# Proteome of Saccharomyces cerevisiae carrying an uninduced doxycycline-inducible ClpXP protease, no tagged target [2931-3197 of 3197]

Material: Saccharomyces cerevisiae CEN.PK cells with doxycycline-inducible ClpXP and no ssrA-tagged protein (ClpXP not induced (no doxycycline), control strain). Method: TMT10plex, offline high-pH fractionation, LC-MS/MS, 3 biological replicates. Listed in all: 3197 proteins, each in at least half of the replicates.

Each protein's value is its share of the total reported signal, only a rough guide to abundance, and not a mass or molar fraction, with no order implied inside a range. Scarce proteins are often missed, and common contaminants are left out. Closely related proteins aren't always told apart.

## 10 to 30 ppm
ADH2; AFI1; AGC1; AIM2; AKR2; APN2; APS2; ARG81; ATG15; ATG21; ATG22; ATG26; ATG42; ATG9; BCS1; BIR1; BNA7; BOR1; BPL1; BRE2; BUG1; CAP1.
CBP4; CBS2; CCA1; CDC10; CDC23; CDC5; CEG1; CEM1; CHS7; CLB4; CLP1; COQ4; COS6; COX13; COX5B; CSH1; CUE3; CWC2; CYK3; CYR1; DAK2; DAL81.
DGA1; DIA1; DIB1; DNA2; DSF2; DUG2; ECM2; ENV10; ERP4; ERP5; ERV1; ERV25; ERV41; ESA1; FAA2; FAR8; FEN2; FLC1; FRE3; FRE8; FUN19; FUS3.
GAB1; GAD1; GCN4; GCY1; GEP3; GPM2; GTT1; HEM25; HEM3; HIR2; HMI1; HOT1; HRQ1; HSF1; HUT1; INM2; INP52; INP54; IPT1; IRC24; ITR2; IZH2.
JSN1; KEL1; KIP2; KTD1; LAS21; LEU5; LIN1; MAD3; MAL11; MCH1; MDM1; MDS3; MEP2; MEU1; MNE1; MNL2; MOT3; MRC1; MRH4; MRP1; MRP49; MRPL13.
MRPL37; MRPL38; MRPS16; MSB1; MSC2; MSO1; MSR1; MSS2; MTC5; MTF2; MUS81; NSE4; NTC20; NTO1; ORC4; ORC5; PCD1; PET54; PFA5; PGS1; PLB2; POL30.
PPH3; PRM8; PSD1; PSP1; PTC6; PTP2; PUS6; PXP1; RAD50; RAX1; REX2; RFS1; RGT2; RIM4; RKM5; RMT2; RPB11; RPL9B; RSM27; RTG3; RTT109; RUD3.
SAM35; SAM4; SAP185; SAY1; SCM3; SDH4; SEG2; SER3; SGS1; SHE9; SIL1; SIP1; SIR1; SIT1; SIZ1; SKG6; SKP2; SLF1; SLY1; SMB1; SMI1; SMP1.
SNT309; SNZ1; SOL4; SPT20; SPT23; SSF2; SSU1; STE5; STE6; SWI5; TAF8; TDA9; TFA1; TFB2; TFB3; THI80; TIM11; TPC1; TPN1; TPO4; TY1B-MR1; UBP12.
UIP4; URC2; VFA1; VHR1; YAT1; YBR220C; YBR225W; YCR087C-A; YDL144C; YDR132C; YEF1; YER152C; YET2; YGL082W; YGR016W; YGR122W; YLL054C; YLR278C; YLR283W; YLR345W; YML079W; YMR130W.
YMR160W; YNR040W; YOR389W; YPK2; YPL071C; YPR022C; YPR169W-A; YPS3; YSP3.

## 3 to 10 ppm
ACP1; APC2; ARP7; ARV1; ATP22; BNA1; BUD14; CLD1; DOG2; DUO1.
ECM30; ERV15; FAR3; FRE2; HAA1; HIR1; HOG1; HTD2; LEA1; MTC6.
NUT2; OAF1; PRS2; RAD26; RBA50; RDL1; RDS2; RIT1; RPA12; SPO71.
SSN8; TEL1; TEL2; TRK1; TUB2; VPS36; YBR197C; YJR096W.